Title: N-Carbamoylputrescine

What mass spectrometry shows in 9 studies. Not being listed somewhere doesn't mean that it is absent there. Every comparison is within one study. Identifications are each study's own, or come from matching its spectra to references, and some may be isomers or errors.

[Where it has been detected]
* colon contents (Mus musculus): 2 studies
* cecal contents (Mus musculus): 2 studies
* edible part (Capsicum annuum): 1 study
* edible part (Daucus carota): 1 study
* edible part (Glycine max): 1 study
* bone marrow (Mus musculus): 1 study
* kidney (Mus musculus): 1 study
* cecum (Mus musculus with Escherichia coli): 1 study
* cecum (Mus musculus): 1 study
* stomach contents (Mus musculus): 1 study
* proximal small intestine contents (Mus musculus): 1 study
* mid small intestine contents (Mus musculus): 1 study
* distal small intestine contents (Mus musculus): 1 study
* edible part (Musa acuminata): 1 study
* rumen fluid (Ovis aries): 1 study
* edible part (Prunus persica): 1 study
* edible part (Solanum lycopersicum): 1 study
* feces (microbial community with Homo sapiens): 1 study